rpl-23 (Large ribosomal subunit protein uL14), Caenorhabditis elegans

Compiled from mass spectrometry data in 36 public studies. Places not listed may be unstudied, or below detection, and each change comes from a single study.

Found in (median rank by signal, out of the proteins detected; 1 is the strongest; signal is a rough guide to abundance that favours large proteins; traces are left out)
• adult worm	rank 7 of 2100 (1 study)
• gravid adult	rank 12 of 3400 (1 study)
• L4 larva	rank 34 of 3800 (2 studies, 11 to 58)
• gonad	rank 77 of 2500 (1 study)
• whole body	rank 120 of 4900 (10 studies, middle half 40 to 180)
• whole organism	rank 120 of 4100 (6 studies, 96 to 290)
• embryo	rank 88 of 1900 (1 study)
• intestine	rank 100 of 2100 (1 study)
• larva	rank 130 of 3300 (1 study)
• germline	rank 62 of 720 (1 study)
• whole worm	rank 91 of 1400 (1 study)
• whole animal	rank 190 of 4700 (4 studies, 59 to 450)
• young adult	rank 300 of 3000 (4 studies, 110 to 370)
• dauer larva	rank 350 of 3100 (1 study)

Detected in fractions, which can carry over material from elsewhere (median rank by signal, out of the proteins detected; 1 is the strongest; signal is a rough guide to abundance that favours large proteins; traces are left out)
• L4 larva, mitochondria	rank 20 of 5900 (1 study)
• whole animal, polysomes	rank 99 of 2900 (1 study)
• whole-animal lysate, soluble fraction	rank 200 of 4000 (1 study)
• whole animal, insoluble fraction	rank 200 of 3900 (1 study)
• whole-animal lysate, insoluble fraction	rank 190 of 2700 (1 study)

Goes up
• L3 larvae (exiting dauer) vs dauer larvae — whole daf-2(e1370) mutant Caenorhabditis elegans larvae — 4.3× (n=3)
• added Hsp16.2 vs no added chaperone — insoluble fraction of lysate from non-synchronized hsp-17 deletion Caenorhabditis elegans heated at 37 °C — 2.7× (n=4)
• rpn-6 RNAi vs empty vector RNAi — whole day 5 adult Caenorhabditis elegans worms — quantified only in rpn-6 RNAi (n=3)

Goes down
• adult day 10 vs adult day 1 — single whole adult Caenorhabditis elegans worms — 2.6× (n=10)
• adult day 5 vs adult day 1 — single whole adult Caenorhabditis elegans worms — 2.6× (n=11)
• day 6 vs day 0, wild type — insoluble protein aggregates from Caenorhabditis elegans — 1.7× (n=3)
• day 5 vs day 1 of adulthood, wild type — whole adult C. elegans worms — 1.7× (n=4)
• day 15 vs day 1 of adulthood, wild type — whole adult C. elegans worms — 2.2× (n=4)
• daf-2(e1370) vs wild type, both at day 15 of adulthood — whole adult C. elegans worms — 2.8× (n=4)
• adult day 12 vs adult day 2, both control RNAi — whole adult Caenorhabditis elegans worms fed E. coli HT115 — 2× (n=5)
• metformin (100 mM) vs untreated, in wild-type worms — whole wild-type Caenorhabditis elegans worms grown on E. coli — 1.6× (n=3)

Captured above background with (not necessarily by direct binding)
• TEBP-1::3xFLAG IP vs untagged N2 IP — anti-FLAG immunoprecipitates from benzonase-treated extracts of Caenorhabditis elegans embryos — 2.4× (n=4, technical repeats)
• TurboID::PRG-1 pull-down vs TurboID::PIE-1 3'UTR control — TurboID proximity-labelling pull-downs from adult Caenorhabditis elegans — 2.4× (n=3)